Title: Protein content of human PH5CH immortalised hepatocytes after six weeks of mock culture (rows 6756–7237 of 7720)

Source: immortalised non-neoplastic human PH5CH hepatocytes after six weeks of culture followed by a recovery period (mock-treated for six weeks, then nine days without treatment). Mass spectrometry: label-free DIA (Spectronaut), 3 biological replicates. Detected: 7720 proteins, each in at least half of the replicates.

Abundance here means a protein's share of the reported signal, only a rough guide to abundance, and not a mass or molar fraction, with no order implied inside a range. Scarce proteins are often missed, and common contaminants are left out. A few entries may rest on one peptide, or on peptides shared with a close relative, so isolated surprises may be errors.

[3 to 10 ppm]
ADP-ribosylhydrolase ARH1 (ADPRH); Actin filament-associated protein 1-like 2 (AFAP1L2); Guanidino acid hydrolase, mitochondrial (AGMAT); UDP-N-acetylglucosamine transferase subunit ALG14 (ALG14); Amphoterin-induced protein 2 (AMIGO2); Protein angel homolog 2 (ANGEL2); Ankyrin repeat domain-containing protein 11 (ANKRD11); Adenomatous polyposis coli protein (APC); Apolipoprotein L1 (APOL1); Rho GTPase-activating protein 19 (ARHGAP19); Rho GTPase-activating protein 24 (ARHGAP24); Rho GTPase-activating protein 39 (ARHGAP39); Rho guanine nucleotide exchange factor 35 (ARHGEF35); Sarcoplasmic/endoplasmic reticulum calcium ATPase regulator ARLN (ARLN); Aryl hydrocarbon receptor nuclear translocator (ARNT); Splicing regulator ARVCF (ARVCF); Ankyrin repeat and SOCS box protein 3 (ASB3); ASNSD1 upstream open reading frame protein (ASDURF); Beclin 1-associated autophagy-related key regulator (ATG14); ATP synthase F(0) complex subunit j, mitochondrial (ATP5MJ); Phospholipid-transporting ATPase IC (ATP8B1).
Beta-1,4-galactosyltransferase 1 (B4GALT1); Beta-1,4-galactosyltransferase 5 (B4GALT5); BAG family molecular chaperone regulator 1 (BAG1); B-cell receptor-associated protein 29 (BCAP29); Transcription factor TFIIIB component B'' homolog (BDP1); BolA-like protein 3 (BOLA3); Uncharacterized bromodomain-containing protein 10 (BRD10); Protein BRICK1 (BRK1); F-box/WD repeat-containing protein 1A (BTRC); Uncharacterized protein C1orf159 (C1orf159); Uncharacterized protein C3orf38 (C3orf38); Calcineurin-binding protein cabin-1 (CABIN1); Cell adhesion molecule 1 (CADM1); Calcium/calmodulin-dependent protein kinase kinase 2 (CAMKK2); Caspase recruitment domain-containing protein 11 (CARD11); Caspase recruitment domain-containing protein 16 (CARD16); E3 ubiquitin-protein ligase CBL-B (CBLB); E3 SUMO-protein ligase CBX4 (CBX4); Protein chibby homolog 1 (CBY1); Coiled-coil domain-containing protein 14 (CCDC14); Coiled-coil domain-containing protein 18 (CCDC18).
Coiled-coil domain-containing protein 186 (CCDC186); Coiled-coil domain-containing protein 32 (CCDC32); Cyclin-T2 (CCNT2); Tumor necrosis factor receptor superfamily member 5 (CD40); CDC42 small effector protein 2 (CDC42SE2); Cyclin-dependent kinase 14 (CDK14); Cyclin-dependent kinase 2-associated protein 1 (CDK2AP1/CDK2AP2); Cerebellar degeneration-related protein 2 (CDR2); Centrosomal AT-AC splicing factor (CENATAC); Centromere protein N (CENPN); Centromere protein O (CENPO); Ceramide synthase 5 (CERS5); Cyclic GMP-AMP synthase (CGAS); Cingulin (CGN); Charged multivesicular body protein 4c (CHMP4C); Cholinephosphotransferase 1 (CHPT1); Claudin-1 (CLDN1); CXADR-like membrane protein (CLMP); Collectrin (CLTRN); Metal transporter CNNM2 (CNNM2); Metal transporter CNNM4 (CNNM4).
Procollagen galactosyltransferase 2 (COLGALT2); Cartilage oligomeric matrix protein (COMP); Carboxypeptidase N subunit 2 (CPN2); Cyclic AMP-responsive element-binding protein 3-like protein 1 (CREB3L1); Rootletin (CROCC); Very large A-kinase anchor protein (CRYBG3); Cathepsin L2 (CTSV); Cytoglobin (CYGB); DCN1-like protein 4 (DCUN1D4); DENN domain-containing protein 3 (DENND3); C-myc promoter-binding protein (DENND4A); Diacylglycerol O-acyltransferase 1 (DGAT1); Dehydrodolichyl diphosphate synthase complex subunit DHDDS (DHDDS); Dehydrogenase/reductase SDR family member 4 (DHRS4); DIS3-like exonuclease 1 (DIS3L); ATP synthase subunit s, mitochondrial (DMAC2L); Dynein axonemal heavy chain 1 (DNAH1); DnaJ homolog subfamily C member 25 (DNAJC25); DNL-type zinc finger protein (DNLZ); Dynamin-3 (DNM3); Zinc finger protein DPF3 (DPF3).
Dihydropyrimidine dehydrogenase [NADP(+)] (DPYD); RNA/RNP complex-1-interacting phosphatase (DUSP11); Dymeclin (DYM); Cytoplasmic dynein 2 heavy chain 1 (DYNC2H1); Transcription factor E2F3 (E2F3); Extracellular matrix protein 1 (ECM1); EF-hand calcium-binding domain-containing protein 14 (EFCAB14); Eukaryotic translation initiation factor 1b (EIF1B); Eukaryotic translation initiation factor 2-alpha kinase 1 (EIF2AK1); Eukaryotic translation initiation factor 2-alpha kinase 3 (EIF2AK3); ETS-related transcription factor Elf-2 (ELF2); Enhancer of polycomb homolog 1 (EPC1); Endoplasmic reticulum lectin 1 (ERLEC1); Steroid hormone receptor ERR1 (ESRRA); Tissue factor (F3); Protein FAM118B (FAM118B); Protein FAM171A1 (FAM171A1); Fanconi anemia group G protein (FANCG); F-box/WD repeat-containing protein 9 (FBXW9); FGFR1 oncogene partner 2 (FGFR1OP2); Forkhead box protein J2 (FOXJ2).
Forkhead box protein O3 (FOXO3); Forkhead box protein O3B (FOXO3B); Forkhead box protein P4 (FOXP4); FERM domain-containing protein 4A (FRMD4A); Formimidoyltransferase-cyclodeaminase (FTCD); Gamma-aminobutyric acid receptor-associated protein (GABARAP); GAS2-like protein 3 (GAS2L3); Growth arrest-specific protein 6 (GAS6); Guanine deaminase (GDA); Growth/differentiation factor 6 (GDF6); GRB10-interacting GYF protein 1 (GIGYF1); Gap junction gamma-1 protein (GJC1); Zinc finger protein GLI2 (GLI2); N-acetylglucosamine-1-phosphotransferase subunit gamma (GNPTG); Vasculin-like protein 1 (GPBP1L1); G protein-regulated inducer of neurite outgrowth 1 (GPRIN1); Growth factor receptor-bound protein 7 (GRB7); Genetic suppressor element 1 (GSE1); Putative GTP-binding protein 6 (GTPBP6); GDNF-inducible zinc finger protein 1 (GZF1); Histone H2B type F-S (H2BC12L).
Serine/threonine-protein kinase haspin (HASPIN); Hepatoma-derived growth factor-related protein 3 (HDGFL3); HEAT repeat-containing protein 3 (HEATR3); Probable helicase with zinc finger domain (HELZ); Methyltransferase HEMK2 (HEMK2); Putative HLA class I histocompatibility antigen, alpha chain H (HLA-H); High mobility group nucleosome-binding domain-containing protein 4 (HMGN4); Histamine N-methyltransferase (HNMT); Checkpoint protein HUS1 (HUS1); Inhibitor of Bruton tyrosine kinase (IBTK); Gamma-interferon-inducible lysosomal thiol reductase (IFI30); Intraflagellar transport protein 25 homolog (IFT25); SOSS complex subunit C (INIP); Inositol polyphosphate-5-phosphatase A (INPP5A); Interferon-stimulated gene 20 kDa protein (ISG20); Integrin alpha-1 (ITGA1); Integrin alpha-11 (ITGA11); Integrin beta-3 (ITGB3); Inositol 1,4,5-trisphosphate-gated calcium channel ITPR1 (ITPR1); Inositol 1,4,5-trisphosphate receptor-interacting protein-like 2 (ITPRIPL2); KAT8 regulatory NSL complex subunit 1 (KANSL1).
KAT8 regulatory NSL complex subunit 2 (KANSL2); KAT8 regulatory NSL complex subunit 3 (KANSL3); Voltage-gated potassium channel subunit beta-2 (KCNAB2); Lysine-specific demethylase 4B (KDM4B); Lysine-specific demethylase 6A (KDM6A); Dyslexia-associated protein KIAA0319-like protein (KIAA0319L); Uncharacterized protein KIAA1671 (KIAA1671); Kinesin-like protein KIF16B (KIF16B); Kinesin-like protein KIF18A (KIF18A); Kinesin-like protein KIF7 (KIF7); Krueppel-like factor 3 (KLF3); Kelch domain-containing protein 2 (KLHDC2); Kelch-like protein 21 (KLHL21); Kelch-like protein 5 (KLHL5); Histone-lysine N-methyltransferase 2C (KMT2C); Histone-lysine N-methyltransferase 2D (KMT2D); KICSTOR complex protein kaptin (KPTN); Keratin, type I cytoskeletal 20 (KRT20); Dolichyl-diphosphooligosaccharide--protein glycosyltransferase subunit KCP2 (KRTCAP2); La-related protein 6 (LARP6); Lipid droplet assembly factor 1 (LDAF1).
Leukocyte receptor cluster member 8 (LENG8); Leucine-rich repeat-containing G-protein coupled receptor 4 (LGR4); LIM domain kinase 2 (LIMK2); Phosphatidate phosphatase LPIN1 (LPIN1); Prolow-density lipoprotein receptor-related protein 1 (LRP1); Leucine-rich repeat-containing protein 14 (LRRC14); Volume-regulated anion channel subunit LRRC8D (LRRC8D); U7 snRNA-associated Sm-like protein LSm11 (LSM11); Membrane-associated guanylate kinase, WW and PDZ domain-containing protein 1 (MAGI1); Mitogen-activated protein kinase kinase kinase 3 (MAP3K3); Mitogen-activated protein kinase kinase kinase kinase 2 (MAP4K2); N6-Methyl-AMP deaminase (MAPDA); Target of rapamycin complex 2 subunit MAPKAP1 (MAPKAP1); E3 ubiquitin-protein ligase MARCHF6 (MARCHF6); Mannan-binding lectin serine protease 1 (MASP1); Matrilin-2 (MATN2); Guanine nucleotide exchange factor DBS (MCF2L); MAPK regulated corepressor interacting protein 2 (MCRIP2); Mitochondrial calcium uniporter regulator 1 (MCUR1); Homeobox protein Meis1 (MEIS1); Maternal embryonic leucine zipper kinase (MELK).
Protein N-lysine methyltransferase METTL21A (METTL21A); RNA-binding protein MEX3A (MEX3A); Major facilitator superfamily domain-containing protein 6 (MFSD6); Glutathione S-transferase 3, mitochondrial (MGST3); Multimerin-2 (MMRN2); Max-binding protein MNT (MNT); Molybdenum cofactor biosynthesis protein 1 (MOCS1); M-phase-specific PLK1-interacting protein (MPLKIP); MRN complex-interacting protein (MRNIP); Maestro heat-like repeat-containing protein family member 1 (MROH1); ATP synthase F(0) complex subunit 8 (MT-ATP8); Cytochrome c oxidase subunit 3 (MT-CO3); Microtubule cross-linking factor 3 (MTCL3); Unconventional myosin-IXa (MYO9A); Nucleus accumbens-associated protein 2 (NACC2); N-acetylglucosamine-1-phosphodiester alpha-N-acetylglucosaminidase (NAGPA); Nuclear prelamin A recognition factor (NARF); Neurobeachin-like protein 1 (NBEAL1); NADH dehydrogenase [ubiquinone] 1 alpha subcomplex subunit 7 (NDUFA7); Nectin-3 (NECTIN3); Neuronal growth regulator 1 (NEGR1).
Nestin (NES); Nuclear factor of activated T-cells, cytoplasmic 3 (NFATC3); Nuclear factor erythroid 2-related factor 2 (NFE2L2); Nidogen-1 (NID1); Uncharacterized protein NKAPD1 (NKAPD1); NACHT, LRR and PYD domains-containing protein 2 (NLRP2); Neurogranin (NRGN); Histone-lysine N-methyltransferase, H3 lysine-36 specific (NSD1); Protein FAN (NSMAF); tRNA (cytosine(72)-C(5))-methyltransferase NSUN6 (NSUN6); 5'(3')-deoxyribonucleotidase, cytosolic type (NT5C); Protein N-terminal glutamine amidohydrolase (NTAQ1); Dehydrodolichyl diphosphate synthase complex subunit NUS1 (NUS1); Outer dense fiber protein 2 (ODF2); OTU domain-containing protein 5 (OTUD5); PABIR family member 2 (PABIR2); PAXIP1-associated glutamate-rich protein 1 (PAGR1); PAN2-PAN3 deadenylation complex subunit PAN3 (PAN3); Phenazine biosynthesis-like domain-containing protein (PBLD); Phosphoenolpyruvate carboxykinase, cytosolic [GTP] (PCK1); Prenylcysteine oxidase 1-like (PCYOX1L).
[Pyruvate dehydrogenase (acetyl-transferring)] kinase isozyme 3, mitochondrial (PDK3); Inactive tyrosine-protein kinase PEAK1 (PEAK1); Peroxisomal targeting signal 2 receptor (PEX7); Phosphatidylinositol 4-kinase type 2-beta (PI4K2B); GPI ethanolamine phosphate transferase 2, catalytic subunit (PIGG); Homeobox protein PKNOX1 (PKNOX1); Cytosolic phospholipase A2 delta (PLA2G4D); 1-phosphatidylinositol 4,5-bisphosphate phosphodiesterase delta-1 (PLCD1); 1-phosphatidylinositol 4,5-bisphosphate phosphodiesterase delta-4 (PLCD4); 1-phosphatidylinositol 4,5-bisphosphate phosphodiesterase gamma-2 (PLCG2); Pleckstrin homology domain-containing family A member 3 (PLEKHA3); Calcium-independent phospholipase A2-gamma (PNPLA8); DNA polymerase delta subunit 4 (POLD4); Nuclear envelope pore membrane protein POM 121 (POM121); Inositol hexakisphosphate and diphosphoinositol-pentakisphosphate kinase 1 (PPIP5K1); Periplakin (PPL); Inactive tyrosine-protein kinase PRAG1 (PRAG1); Protein arginine N-methyltransferase 9 (PRMT9); Proline-rich protein 12 (PRR12); Peroxiredoxin-like 2C (PRXL2C); N-acetyltaurine hydrolase (PTER).
Pyridine nucleotide-disulfide oxidoreductase domain-containing protein 1 (PYROXD1); Nicotinate-nucleotide pyrophosphorylase [carboxylating] (QPRT); Rab-3A-interacting protein (RAB3IP); Ral GTPase-activating protein subunit alpha-2 (RALGAPA2); Ras-related protein Rap-2a (RAP2A); Ras GTPase-activating protein 4B (RASA4B/RASA4); RNA-binding protein 45 (RBM45); Rabenosyn-5 (RBSN); Roquin-2 (RC3H2); Riboflavin kinase (RFK); Ras and Rab interactor 2 (RIN2); E3 ubiquitin-protein ligase RLIM (RLIM); 2-5A-dependent ribonuclease (RNASEL); RING-box protein 2 (RNF7); X-linked retinitis pigmentosa GTPase regulator (RPGR); Large ribosomal subunit protein eL42 (RPL36A); Pseudouridylate synthase RPUSD4, mitochondrial (RPUSD4); GTP-binding protein RAD (RRAD); RUN domain-containing protein 1 (RUNDC1); Protein S100-A8 (S100A8); Suppressor APC domain-containing protein 2 (SAPCD2).
NAD(+) hydrolase SARM1 (SARM1); Myotubularin-related protein 5 (SBF1); Myotubularin-related protein 13 (SBF2); S phase cyclin A-associated protein in the endoplasmic reticulum (SCAPER); Vesicle-trafficking protein SEC22a (SEC22A); Semaphorin-7A (SEMA7A); Sentrin-specific protease 6 (SENP6); Histone-lysine N-methyltransferase SETMAR (SETMAR); Secreted frizzled-related protein 1 (SFRP1); Vesicle transport protein SFT2B (SFT2D2); Serine/threonine-protein kinase Sgk3 (SGK3); SH3 domain-binding protein 2 (SH3BP2); SH3 domain-binding protein 5-like (SH3BP5L); Sharpin (SHARPIN); Protein SHQ1 homolog (SHQ1); Sialate O-acetylesterase (SIAE); Sodium/myo-inositol cotransporter (SLC5A3); Small integral membrane protein 13 (SMIM13); N-lysine methyltransferase SMYD2 (SMYD2); snRNA-activating protein complex subunit 1 (SNAPC1); snRNA-activating protein complex subunit 2 (SNAPC2).
Sorting nexin-14 (SNX14); Sorting nexin-16 (SNX16); Sorting nexin-30 (SNX30); Sterol O-acyltransferase 1 (SOAT1); Sorbin and SH3 domain-containing protein 2 (SORBS2); Ankyrin repeat domain-containing protein SOWAHC (SOWAHC); Spermatogenesis-associated protein 20 (SPATA20); Sphingosine kinase 2 (SPHK2); Protein SREK1IP1 (SREK1IP1); Serum response factor (SRF); Serglycin (SRGN); Single-stranded DNA-binding protein 4 (SSBP4); Serine/threonine-protein kinase STK11 (STK11); Serine/threonine-protein kinase 38-like (STK38L); Syntaxin-18 (STX18); Small ubiquitin-related modifier 3 (SUMO3); Threonine aspartase 1 (TASP1); TBC1 domain family member 22B (TBC1D22B); TBC1 domain family member 7 (TBC1D7); TBC domain-containing protein kinase-like protein (TBCK); AP-4 complex accessory subunit Tepsin (TEPSIN).
TGF-beta receptor type-1 (TGFBR1); Acyl-coenzyme A thioesterase THEM4 (THEM4); Protein THEMIS2 (THEMIS2); Serine/threonine-protein kinase tousled-like 1 (TLK1); TRAF2 and NCK-interacting protein kinase (TNIK); Trinucleotide repeat-containing gene 18 protein (TNRC18); Trinucleotide repeat-containing gene 6A protein (TNRC6A); DNA topoisomerase 3-beta-1 (TOP3B); E3 ubiquitin-protein ligase Topors (TOPORS); Trafficking protein particle complex subunit 2 (TRAPPC2/TRAPPC2B); Trafficking protein particle complex subunit 9 (TRAPPC9); Triadin (TRDN); tRNA dimethylallyltransferase (TRIT1); tRNA:m(4)X modification enzyme TRM13 homolog (TRMT13); Tetratricopeptide repeat protein 21B (TTC21B); Thioredoxin-like protein 4A (TXNL4A); Peroxisomal leader peptide-processing protease (TYSND1); tRNA wybutosine-synthesizing protein 3 homolog (TYW3); NEDD8-conjugating enzyme UBE2F (UBE2F); Uridine-cytidine kinase 1 (UCK1); Ubiquitin carboxyl-terminal hydrolase 3 (USP3).
rRNA-processing protein UTP23 homolog (UTP23); Protein N-lysine methyltransferase METTL21D (VCPKMT); Vezatin (VEZT); Vacuolar protein sorting-associated protein 54 (VPS54); WASH complex subunit 2C (WASHC2C); WD repeat and FYVE domain-containing protein 3 (WDFY3); WD repeat-containing protein 89 (WDR89); Solute carrier family 53 member 1 (XPR1); Xylosyltransferase 2 (XYLT2); Ubiquitin thioesterase OTU1 (YOD1); Zinc finger and BTB domain-containing protein 2 (ZBTB2); Zinc finger homeobox protein 3 (ZFHX3); Zinc finger protein 62 homolog (ZFP62); Zinc finger protein 64 (ZFP64); Protrudin (ZFYVE27); MYND-type zinc finger-containing chromatin reader ZMYND8 (ZMYND8); Zinc finger protein 292 (ZNF292); Zinc finger protein 511 (ZNF511); Zinc finger protein 724 (ZNF724); Zinc finger protein 740 (ZNF740); Zinc finger protein 770 (ZNF770).
Zinc-regulated GTPase metalloprotein activator 1B (ZNG1B).

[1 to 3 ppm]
Angiotensin-converting enzyme (ACE); Uncharacterized aarF domain-containing protein kinase 5 (ADCK5); Adenylate cyclase type 9 (ADCY9); Cytosolic 10-formyltetrahydrofolate dehydrogenase (ALDH1L1); Dol-P-Man:Man(5)GlcNAc(2)-PP-Dol alpha-1,3-mannosyltransferase (ALG3); AP-5 complex subunit beta-1 (AP5B1); Rho GTPase-activating protein 21 (ARHGAP21); Rho GTPase-activating protein 23 (ARHGAP23); Rho GTPase-activating protein 45 (ARHGAP45); Rho guanine nucleotide exchange factor 5 (ARHGEF5); Arf-GAP with SH3 domain, ANK repeat and PH domain-containing protein 3 (ASAP3).
Asparagine synthetase domain-containing protein 1 (ASNSD1); Aspartate beta-hydroxylase domain-containing protein 1 (ASPHD1); B-cell lymphoma 3 protein (BCL3); Transcription factor IIIB 90 kDa subunit (BRF1); Uncharacterized protein C15orf39 (C15orf39); CD70 antigen (CD70); Cerebellar degeneration-related protein 2-like (CDR2L); Centrosomal protein of 78 kDa (CEP78); Atypical kinase COQ8B, mitochondrial (COQ8B); Casein kinase I isoform gamma-2 (CSNK1G2); Disheveled-associated activator of morphogenesis 1 (DAAM1).
DDB1- and CUL4-associated factor 10 (DCAF10); Discoidin, CUB and LCCL domain-containing protein 1 (DCBLD1); DCN1-like protein 3 (DCUN1D3); DENN domain-containing protein 5B (DENND5B); Putative pre-mRNA-splicing factor ATP-dependent RNA helicase DHX32 (DHX32); DNA replication ATP-dependent helicase/nuclease DNA2 (DNA2); Dedicator of cytokinesis protein 4 (DOCK4); Decapping and exoribonuclease protein (DXO); EEF1A lysine methyltransferase 2 (EEF1AKMT2); Constitutive coactivator of peroxisome proliferator-activated receptor gamma (FAM120B); F-box and leucine-rich protein 22 (FBXL22).
F-box/WD repeat-containing protein 8 (FBXW8); Tyrosine-protein kinase Fer (FER); Polypeptide N-acetylgalactosaminyltransferase 4 (GALNT4); GATA zinc finger domain-containing protein 1 (GATAD1); Glycerophosphocholine phosphodiesterase GPCPD1 (GPCPD1); GPN-loop GTPase 2 (GPN2); Hereditary hemochromatosis protein (HFE); Homeobox and leucine zipper protein Homez (HOMEZ); Islet cell autoantigen 1 (ICA1); DNA-binding protein inhibitor ID-3 (ID3); Immunoglobulin superfamily member 3 (IGSF3).
Protein ILRUN (ILRUN); Interleukin-1 receptor-associated kinase-like 2 (IRAK2); Inositol 1,4,5-trisphosphate-gated calcium channel ITPR2 (ITPR2); BTB/POZ domain-containing adapter for CUL3-mediated RhoA degradation protein 3 (KCTD10); BTB/POZ domain-containing protein KCTD2 (KCTD2); Protein KHNYN (KHNYN); Kinesin-like protein KIF21A (KIF21A); Histone-lysine N-methyltransferase 2B (KMT2B); Laminin subunit beta-2 (LAMB2); Lysosomal cobalamin transport escort protein LMBD1 (LMBRD1); Lipase maturation factor 1 (LMF1).
Low-density lipoprotein receptor-related protein 10 (LRP10); MAP kinase-activating death domain protein (MADD); Myc-associated zinc finger protein (MAZ); Midkine (MDK); tRNA N(3)-cytidine methyltransferase METTL6 (METTL6); Alpha-1,6-mannosylglycoprotein 6-beta-N-acetylglucosaminyltransferase A (MGAT5); Melanoma inhibitory activity protein 2 (MIA2); Protein MMP24OS (MMP24OS); Matrix-remodeling-associated protein 7 (MXRA7); Serine/threonine-protein kinase Nek3 (NEK3); Nucleolar protein 8 (NOL8).
BOS complex subunit NOMO1 (NOMO1); Nephrocystin-3 (NPHP3); 8-oxo-dGDP phosphatase NUDT18 (NUDT18); cGMP-specific 3',5'-cyclic phosphodiesterase (PDE5A); Peroxisomal membrane protein PEX16 (PEX16); Phosphatase and actin regulator 2 (PHACTR2); E3 SUMO-protein ligase PIAS1 (PIAS1); 1-phosphatidylinositol 3-phosphate 5-kinase (PIKFYVE); E3 ubiquitin-protein ligase Praja-1 (PJA1); Centrosomal protein POC5 (POC5); DNA-directed primase/polymerase protein (PRIMPOL).
Protein tyrosine phosphatase type IVA 2 (PTP4A2); Ras-related protein Rab-31 (RAB31); Guanine nucleotide exchange factor for Rab-3A (RAB3IL1); Required for excision 1-B domain-containing protein (REX1BD); DNA-binding protein RFXANK (RFXANK); Ribonuclease 4 (RNASE4); E3 ubiquitin-protein ligase RNF168 (RNF168); E3 ubiquitin-protein ligase RNF6 (RNF6); Sarcosine dehydrogenase, mitochondrial (SARDH); SAM and SH3 domain-containing protein 1 (SASH1); Sideroflexin-5 (SFXN5).
Shugoshin 2 (SGO2); Monocarboxylate transporter 2 (SLC16A7); Sodium-dependent phosphate transporter 2 (SLC20A2); Solute carrier family 25 member 44 (SLC25A44); Zinc transporter 6 (SLC30A6); Sodium/hydrogen exchanger 1 (SLC9A1); Guanine nucleotide exchange protein SMCR8 (SMCR8); Transcription factor Sp2 (SP2); Spatacsin (SPG11); Protein sprouty homolog 2 (SPRY2); Afadin- and alpha-actinin-binding protein (SSX2IP).
Stromal interaction molecule 2 (STIM2); Stathmin-3 (STMN3); Transcription initiation factor TFIID subunit 10 (TAF10); Transmembrane anterior posterior transformation protein 1 homolog (TAPT1); TBC1 domain family member 2A (TBC1D2); Testis development-related protein (TDRP); Tissue factor pathway inhibitor (TFPI); Transforming growth factor beta receptor type 3 (TGFBR3); Thiamine-triphosphatase (THTPA); Transmembrane emp24 domain-containing protein 3 (TMED3); Transmembrane protein with metallophosphoesterase domain (TMPPE).
Tumor necrosis factor alpha-induced protein 3 (TNFAIP3); Tumor necrosis factor alpha-induced protein 8 (TNFAIP8); Tumor protein p53-inducible protein 11 (TP53I11); Tetratricopeptide repeat protein 12 (TTC12); S-adenosyl-L-methionine-dependent tRNA 4-demethylwyosine synthase TYW1 (TYW1); UBX domain-containing protein 2B (UBXN2B); WD repeat domain-containing protein 83 (WDR83); Xylulose kinase (XYLB); Protein YAE1 homolog (YAE1); Zinc finger CCCH domain-containing protein 6 (ZC3H6); Zinc finger CCHC domain-containing protein 17 (ZCCHC17).
Protein zer-1 homolog (ZER1); Zinc finger protein ZFPM1 (ZFPM1); Zinc finger protein 462 (ZNF462).